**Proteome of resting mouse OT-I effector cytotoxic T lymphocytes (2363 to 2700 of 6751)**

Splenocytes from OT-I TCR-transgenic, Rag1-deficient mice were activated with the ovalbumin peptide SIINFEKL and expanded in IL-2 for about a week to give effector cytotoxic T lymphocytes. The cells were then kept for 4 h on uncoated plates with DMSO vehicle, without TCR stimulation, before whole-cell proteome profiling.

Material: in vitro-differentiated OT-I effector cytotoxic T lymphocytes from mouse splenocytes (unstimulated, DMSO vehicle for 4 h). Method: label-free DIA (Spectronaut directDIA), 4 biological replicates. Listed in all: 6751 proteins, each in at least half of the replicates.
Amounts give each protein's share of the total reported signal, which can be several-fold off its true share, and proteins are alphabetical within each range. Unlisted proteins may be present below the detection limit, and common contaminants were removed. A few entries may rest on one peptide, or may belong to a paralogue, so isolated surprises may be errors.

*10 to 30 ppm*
* Aatf – Protein AATF
* Abcb7 – Iron-sulfur clusters transporter ABCB7, mitochondrial
* Abcc1 – Multidrug resistance-associated protein 1
* Abcf3 – ATP-binding cassette sub-family F member 3
* Abhd12 – Lysophosphatidylserine lipase ABHD12
* Abi3 – ABI gene family member 3
* Ablim1 – Actin-binding LIM protein 1
* Abr – Active breakpoint cluster region-related protein
* Actl6b – Actin-like protein 6B
* Actn2 – Alpha-actinin-2
* Adar – Double-stranded RNA-specific adenosine deaminase
* Adgre5 – Adhesion G protein-coupled receptor E5
* Afg3l1 – Mitochondrial inner membrane m-AAA protease component AFG3L1
* Agap2 – Arf-GAP with GTPase, ANK repeat and PH domain-containing protein 2
* Akr7a2 – Aflatoxin B1 aldehyde reductase member 2
* Aldh7a1 – Alpha-aminoadipic semialdehyde dehydrogenase
* Alg5 – Dolichyl-phosphate beta-glucosyltransferase
* Amdhd2 – N-acetylglucosamine-6-phosphate deacetylase
* Anapc4 – Anaphase-promoting complex subunit 4
* Anapc5 – Anaphase-promoting complex subunit 5
* Ankzf1 – tRNA endonuclease ANKZF1
* Apaf1 – Apoptotic protease-activating factor 1
* Apip – Methylthioribulose-1-phosphate dehydratase
* Apobr – Apolipoprotein B receptor
* Arf4 – ADP-ribosylation factor 4
* Arhgap18 – Rho GTPase-activating protein 18
* Arpc1a – Actin-related protein 2/3 complex subunit 1A
* Atg3 – Ubiquitin-like-conjugating enzyme ATG3
* Atg7 – Ubiquitin-like modifier-activating enzyme ATG7
* Atp5pf – ATP synthase peripheral stalk subunit F6, mitochondrial
* Atp6v1g1 – V-type proton ATPase subunit G 1
* Bcap29 – B-cell receptor-associated protein 29
* Bnip1 – Vesicle transport protein SEC20
* Brd2 – Bromodomain-containing protein 2
* Btf3l4 – Transcription factor BTF3 homolog 4
* Card11 – Caspase recruitment domain-containing protein 11
* Carnmt1 – Carnosine N-methyltransferase
* Casd1 – N-acetylneuraminate (7)9-O-acetyltransferase
* Ccnb1 – G2/mitotic-specific cyclin-B1
* Ccnt1 – Cyclin-T1
* Cd247 – T-cell surface glycoprotein CD3 zeta chain
* Cd8a – T-cell surface glycoprotein CD8 alpha chain
* Cdc16 – Cell division cycle protein 16 homolog
* Cdc23 – Cell division cycle protein 23 homolog
* Cdk5rap3 – CDK5 regulatory subunit-associated protein 3
* Cdk9 – Cyclin-dependent kinase 9
* Cds2 – Phosphatidate cytidylyltransferase 2
* Cep170 – Centrosomal protein of 170 kDa
* Cers2 – Ceramide synthase 2
* Cert1 – Ceramide transfer protein
* Chaf1a – Chromatin assembly factor 1 subunit A
* Chd7 – Chromodomain-helicase-DNA-binding protein 7
* Chuk – Inhibitor of nuclear factor kappa-B kinase subunit alpha
* Ciao1 – Probable cytosolic iron-sulfur protein assembly protein CIAO1
* Cit – Citron Rho-interacting kinase
* Clptm1 – Putative lipid scramblase CLPTM1
* Clpx – ATP-dependent clpX-like chaperone, mitochondrial
* Cnot2 – CCR4-NOT transcription complex subunit 2
* Cnot3 – CCR4-NOT transcription complex subunit 3
* Cog5 – Conserved oligomeric Golgi complex subunit 5
* Commd3 – COMM domain-containing protein 3
* Coq6 – Ubiquinone biosynthesis monooxygenase COQ6, mitochondrial
* Cpsf7 – Cleavage and polyadenylation specificity factor subunit 7
* Ctdp1 – RNA polymerase II subunit A C-terminal domain phosphatase
* Ctla2a – Protein CTLA-2-alpha
* Cul5 – Cullin-5
* D3YWT1 – Heterogeneous nuclear ribonucleoprotein H3
* Dap3 – Small ribosomal subunit protein mS29
* Dcp1a – mRNA-decapping enzyme 1A
* Dctn4 – Dynactin subunit 4
* Ddi2 – Protein DDI1 homolog 2
* Ddx31 – ATP-dependent DNA helicase DDX31
* Ddx52 – Probable ATP-dependent RNA helicase DDX52
* Degs1 – Sphingolipid delta(4)-desaturase DES1
* Dhcr24 – Delta(24)-sterol reductase
* Dhodh – Dihydroorotate dehydrogenase (quinone), mitochondrial
* Dhrs4 – Dehydrogenase/reductase SDR family member 4
* Dhrs7b – Dehydrogenase/reductase SDR family member 7B
* Dhx57 – Putative ATP-dependent RNA helicase DHX57
* Dido1 – Death-inducer obliterator 1
* Dis3l2 – DIS3-like exonuclease 2
* Dnaja3 – DnaJ homolog subfamily A member 3, mitochondrial
* Dnajc3 – DnaJ homolog subfamily C member 3
* Dpp9 – Dipeptidyl peptidase 9
* Drap1 – Dr1-associated corepressor
* Dstn – Destrin
* Dtymk – Thymidylate kinase
* Dynlrb1 – Dynein light chain roadblock-type 1
* Edc3 – Enhancer of mRNA-decapping protein 3
* Efr3a – Protein EFR3 homolog A
* Eif2b1 – Translation initiation factor eIF2B subunit alpha
* Eif4a2 – Eukaryotic initiation factor 4A-II
* Elf1 – ETS-related transcription factor Elf-1
* Emc3 – ER membrane protein complex subunit 3
* Eny2 – Transcription and mRNA export factor ENY2
* Eri1 – 3'-5' exoribonuclease 1
* Erlin2 – Erlin-2
* Ermp1 – Endoplasmic reticulum metallopeptidase 1
* Ethe1 – Persulfide dioxygenase ETHE1, mitochondrial
* Exoc3 – Exocyst complex component 3
* Exoc8 – Exocyst complex component 8
* Exosc4 – Exosome complex component RRP41
* Fat3 – Protocadherin Fat 3
* Fcho1 – F-BAR domain only protein 1
* Flnb – Filamin-B
* Fmr1 – Fragile X messenger ribonucleoprotein 1
* Fxyd5 – FXYD domain-containing ion transport regulator 5
* Gaa – Lysosomal alpha-glucosidase
* Galk2 – N-acetylgalactosamine kinase
* Galnt2 – Polypeptide N-acetylgalactosaminyltransferase 2
* Gba1 – Lysosomal acid glucosylceramidase
* Gbp5 – Guanylate-binding protein 5
* Gigyf2 – GRB10-interacting GYF protein 2
* Gimap5 – GTPase IMAP family member 5
* Glmn – Glomulin
* Gnpnat1 – Glucosamine 6-phosphate N-acetyltransferase
* Golga5 – Golgin subfamily A member 5
* Hacd3 – Very-long-chain (3R)-3-hydroxyacyl-CoA dehydratase 3
* Hbs1l – HBS1-like protein
* Hccs – Holocytochrome c-type synthase
* Hddc2 – 5'-deoxynucleotidase HDDC2
* Herc4 – Probable E3 ubiquitin-protein ligase HERC4
* Hexa – Beta-hexosaminidase subunit alpha
* Hip1 – Huntingtin-interacting protein 1
* Hip1r – Huntingtin-interacting protein 1-related protein
* Hmgn5 – High mobility group nucleosome-binding domain-containing protein 5
* Hmmr – Hyaluronan mediated motility receptor
* Hpcal1 – Hippocalcin-like protein 1
* Htt – Huntingtin
* Hypk – Huntingtin-interacting protein K
* Igbp1 – Immunoglobulin-binding protein 1
* Il12rb1 – Interleukin-12 receptor subunit beta-1
* Ilkap – Integrin-linked kinase-associated serine/threonine phosphatase 2C
* Ino80b – INO80 complex subunit B
* IntS13 – Integrator complex subunit 13
* Ints5 – Integrator complex subunit 5
* Ints8 – Integrator complex subunit 8
* Isoc1 – Isochorismatase domain-containing protein 1
* Ivd – Isovaleryl-CoA dehydrogenase, mitochondrial
* Iws1 – Protein IWS1 homolog
* Kif23 – Kinesin-like protein KIF23
* Klc1 – Kinesin light chain 1
* Kpna6 – Importin subunit alpha-7
* Krtcap2 – Dolichyl-diphosphooligosaccharide--protein glycosyltransferase subunit KCP2
* Lat – Linker for activation of T-cells family member 1
* Lig3 – DNA ligase 3
* Limd2 – LIM domain-containing protein 2
* Lims1 – LIM and senescent cell antigen-like-containing domain protein 1
* Lsm12 – Protein LSM12
* Lsm3 – U6 snRNA-associated Sm-like protein LSm3
* Lsm7 – U6 snRNA-associated Sm-like protein LSm7
* Luc7l – Putative RNA-binding protein Luc7-like 1
* Ly75 – Lymphocyte antigen 75
* Ly9 – T-lymphocyte surface antigen Ly-9
* Lypla1 – Acyl-protein thioesterase 1
* Lzic – Protein LZIC
* Magt1 – Dolichyl-diphosphooligosaccharide--protein glycosyltransferase subunit MAGT1
* Map2k4 – Dual specificity mitogen-activated protein kinase kinase 4
* Mapkapk3 – MAP kinase-activated protein kinase 3
* Mavs – Mitochondrial antiviral-signaling protein
* Mbd3 – Methyl-CpG-binding domain protein 3
* Mdc1 – Mediator of DNA damage checkpoint protein 1
* Mettl26 – Methyltransferase-like 26
* Mfap1a/Mfap1b – Microfibrillar-associated protein 1A
* Mndal – Myeloid cell nuclear differentiation antigen-like protein
* Mpdu1 – Mannose-P-dolichol utilization defect 1 protein
* Mphosph10 – U3 small nucleolar ribonucleoprotein protein MPP10
* Mrpl21 – Large ribosomal subunit protein bL21m
* Mrpl39 – Large ribosomal subunit protein mL39
* Mrps22 – Small ribosomal subunit protein mS22
* Mrps30 – Large ribosomal subunit protein mL65
* Msmo1 – Methylsterol monooxygenase 1
* Mtf2 – Metal-response element-binding transcription factor 2
* Mycbp – c-Myc-binding protein
* Myl12a – Myosin, light chain 12A, regulatory, non-sarcomeric
* Naglu – Alpha-N-acetylglucosaminidase
* Napsa – Napsin-A
* Nbas – Neuroblastoma-amplified sequence
* Nbn – Nibrin
* Ncbp3 – Nuclear cap-binding protein subunit 3
* Ncdn – Neurochondrin
* Nceh1 – Neutral cholesterol ester hydrolase 1
* Ndc80 – Kinetochore protein NDC80 homolog
* Ndufa8 – NADH dehydrogenase [ubiquinone] 1 alpha subcomplex subunit 8
* Ndufaf1 – Complex I intermediate-associated protein 30, mitochondrial
* Ndufaf2 – NADH dehydrogenase [ubiquinone] 1 alpha subcomplex assembly factor 2
* Ndufb10 – NADH dehydrogenase [ubiquinone] 1 beta subcomplex subunit 10
* Ndufv2 – NADH dehydrogenase [ubiquinone] flavoprotein 2, mitochondrial
* Necap2 – Adaptin ear-binding coat-associated protein 2
* Nedd1 – Protein NEDD1
* Nedd8 – Ubiquitin-like protein NEDD8
* Nelfcd – Negative elongation factor D
* Nfatc1 – Nuclear factor of activated T-cells, cytoplasmic 1
* Nfil3 – Nuclear factor interleukin-3-regulated protein
* Nipsnap1 – Protein NipSnap homolog 1
* Nit2 – Omega-amidase NIT2
* Nle1 – Notchless protein homolog 1
* Nln – Neurolysin, mitochondrial
* Nmd3 – 60S ribosomal export protein NMD3
* Nmral1 – NmrA-like family domain-containing protein 1
* Nob1 – RNA-binding protein NOB1
* Nop10 – H/ACA ribonucleoprotein complex subunit 3
* Nptn – Neuroplastin
* Nrm – Nurim
* Ntan1 – Protein N-terminal asparagine amidohydrolase
* Osbpl5 – Oxysterol-binding protein-related protein 5
* Otud4 – OTU domain-containing protein 4
* P4ha2 – Prolyl 4-hydroxylase subunit alpha-2
* Parvg – Gamma-parvin
* Pccb – Propionyl-CoA carboxylase beta chain, mitochondrial
* Pdk1 – [Pyruvate dehydrogenase (acetyl-transferring)] kinase isozyme 1, mitochondrial
* Pdxk – Pyridoxal kinase
* Pepd – Xaa-Pro dipeptidase
* Phpt1 – 14 kDa phosphohistidine phosphatase
* Pik3r4 – Phosphoinositide 3-kinase regulatory subunit 4
* Pin4 – Peptidyl-prolyl cis-trans isomerase NIMA-interacting 4
* Pip4k2a – Phosphatidylinositol 5-phosphate 4-kinase type-2 alpha
* Pklr – Pyruvate kinase PKLR
* Plgrkt – Plasminogen receptor (KT)
* Pold3 – DNA polymerase delta subunit 3
* Polr1e – DNA-directed RNA polymerase I subunit RPA49
* Pom121 – Nuclear envelope pore membrane protein POM 121
* Ppp1r10 – Serine/threonine-protein phosphatase 1 regulatory subunit 10
* Ppp2r5c – Serine/threonine-protein phosphatase 2A 56 kDa regulatory subunit gamma isoform
* Ppp4c – Serine/threonine-protein phosphatase 4 catalytic subunit
* Ppp4r2 – Serine/threonine-protein phosphatase 4 regulatory subunit 2
* Prex1 – Phosphatidylinositol 3,4,5-trisphosphate-dependent Rac exchanger 1 protein
* Prim1 – DNA primase small subunit
* Prim2 – DNA primase large subunit
* Prmt3 – Protein arginine N-methyltransferase 3
* Prp4k – Serine/threonine-protein kinase PRP4 homolog
* Prpsap1 – Phosphoribosyl pyrophosphate synthase-associated protein 1
* Psap – Prosaposin
* Psd4 – PH and SEC7 domain-containing protein 4
* Ptpn11 – Tyrosine-protein phosphatase non-receptor type 11
* Ptpn9 – Tyrosine-protein phosphatase non-receptor type 9
* Ptprcap – Protein tyrosine phosphatase receptor type C-associated protein
* Pum1 – Pumilio homolog 1
* Pum2 – Pumilio homolog 2
* Q8K205 – Processing of 1, ribonuclease P/MRP family, (S. cerevisiae)
* Q9D937 – Uncharacterized protein C11orf98 homolog
* Rab35 – Ras-related protein Rab-35
* Rab3d – Ras-related protein Rab-3D
* Rab3gap1 – Rab3 GTPase-activating protein catalytic subunit
* Rab3gap2 – Rab3 GTPase-activating protein non-catalytic subunit
* Racgap1 – Rac GTPase-activating protein 1
* Rad51ap1 – RAD51-associated protein 1
* Ranbp9 – Ran-binding protein 9
* Rasa1 – RAS p21 protein activator 1
* Rassf2 – Ras association domain-containing protein 2
* Rbbp5 – Retinoblastoma-binding protein 5
* Rbm19 – Probable RNA-binding protein 19
* Rbm27 – RNA-binding protein 27
* Rbm34 – RNA-binding protein 34
* Rbm42 – RNA-binding protein 42
* Rbms1 – RNA-binding motif, single-stranded-interacting protein 1
* Rbx1 – E3 ubiquitin-protein ligase RBX1
* Rcn2 – Reticulocalbin-2
* Retreg1 – Reticulophagy regulator 1
* Rnf20 – E3 ubiquitin-protein ligase BRE1A
* Rpa3 – Replication protein A 14 kDa subunit
* Rpap1 – RNA polymerase II-associated protein 1
* Rpap3 – RNA polymerase II-associated protein 3
* Rpf2 – Ribosome production factor 2 homolog
* Rpl3l – Large ribosomal subunit protein uL3-like
* Rprd2 – Regulation of nuclear pre-mRNA domain-containing protein 2
* Rptor – Regulatory-associated protein of mTOR
* Rrp7a – Ribosomal RNA-processing protein 7 homolog A
* Rtf1 – RNA polymerase-associated protein RTF1 homolog
* Samd9l – Sterile alpha motif domain-containing protein 9-like
* Samsn1 – SAM domain-containing protein SAMSN-1
* Sar1a – Small COPII coat GTPase SAR1A
* Saraf – Store-operated calcium entry-associated regulatory factor
* Sbf1 – Myotubularin-related protein 5
* Scaf4 – SR-related and CTD-associated factor 4
* Scyl2 – SCY1-like protein 2
* Sel1l – Protein sel-1 homolog 1
* Senp3 – Sentrin-specific protease 3
* Sgpl1 – Sphingosine-1-phosphate lyase 1
* Sgta – Small glutamine-rich tetratricopeptide repeat-containing protein alpha
* Sh3glb1 – Endophilin-B1
* Shcbp1 – SHC SH2 domain-binding protein 1
* Sil1 – Nucleotide exchange factor SIL1
* Slc25a20 – Mitochondrial carnitine/acylcarnitine carrier protein
* Slc7a6 – Y+L amino acid transporter 2
* Slx9 – Ribosome biogenesis protein SLX9 homolog
* Smad2 – Mothers against decapentaplegic homolog 2
* Snf8 – Vacuolar-sorting protein SNF8
* Sra1 – Steroid receptor RNA activator 1
* Srgap2 – SLIT-ROBO Rho GTPase-activating protein 2
* Srp14 – Signal recognition particle 14 kDa protein
* Stat5a – Signal transducer and activator of transcription 5A
* Stk17b – Serine/threonine-protein kinase 17B
* Taf10 – Transcription initiation factor TFIID subunit 10
* Taf7 – Transcription initiation factor TFIID subunit 7
* Tapbpl – Tapasin-related protein
* Tfb1m – Dimethyladenosine transferase 1, mitochondrial
* Tgfb1 – Transforming growth factor beta-1 proprotein
* Thada – tRNA (32-2'-O)-methyltransferase regulator THADA
* Thoc3 – THO complex subunit 3
* Tigar – Fructose-2,6-bisphosphatase TIGAR
* Tk1 – Thymidine kinase, cytosolic
* Tmed4 – Transmembrane emp24 domain-containing protein 4
* Tmem97 – Sigma intracellular receptor 2
* Tmod2 – Tropomodulin-2
* Tnfrsf18 – Tumor necrosis factor receptor superfamily member 18
* Tpd52 – Tumor protein D52
* Trac – T-cell receptor alpha chain constant
* Trappc3 – Trafficking protein particle complex subunit 3
* Trappc4 – Trafficking protein particle complex subunit 4
* Trmt6 – tRNA (adenine(58)-N(1))-methyltransferase non-catalytic subunit TRM6
* Tubal3 – Tubulin alpha chain-like 3
* Tyms – Thymidylate synthase
* Uap1l1 – UDP-N-acetylhexosamine pyrophosphorylase-like protein 1
* Ubfd1 – Ubiquitin domain-containing protein UBFD1
* Ufc1 – Ubiquitin-fold modifier-conjugating enzyme 1
* Ugdh – UDP-glucose 6-dehydrogenase
* Unc45a – Protein unc-45 homolog A
* Uqcr10 – Cytochrome b-c1 complex subunit 9
* Uqcrb – Cytochrome b-c1 complex subunit 7
* Urb2 – URB2 ribosome biogenesis 2 homolog (S. cerevisiae)
* Urod – Uroporphyrinogen decarboxylase
* Usp19 – Ubiquitin carboxyl-terminal hydrolase 19
* Vcpip1 – Deubiquitinating protein VCPIP1
* Vma22 – Vacuolar ATPase assembly protein VMA22
* Vps26a – Vacuolar protein sorting-associated protein 26A
* Wdr33 – pre-mRNA 3' end processing protein WDR33
* Wdr44 – WD repeat-containing protein 44
* Wdr55 – WD repeat-containing protein 55
* Wdr74 – WD repeat-containing protein 74
* Ylpm1 – YLP motif-containing protein 1
* Yy1 – Transcriptional repressor protein YY1
* Zc3h14 – Zinc finger CCCH domain-containing protein 14
* Zc3h4 – Zinc finger CCCH domain-containing protein 4
* Zmym2 – Zinc finger MYM-type protein 2
* Zranb2 – Zinc finger Ran-binding domain-containing protein 2
* Zxdc – Zinc finger protein ZXDC
* Zzef1 – Zinc finger ZZ-type and EF-hand domain-containing protein 1